I1LIG5, ABC transporter E family member 2 in Glycine max

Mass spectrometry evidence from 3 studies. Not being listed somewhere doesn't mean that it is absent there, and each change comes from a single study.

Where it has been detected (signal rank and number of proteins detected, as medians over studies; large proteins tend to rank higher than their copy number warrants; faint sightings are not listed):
alternative protein food | no. 1300 of 4300 (1 study)
seed | no. 1600 of 3500 (1 study)
leaf | no. 3000 of 7200 (1 study)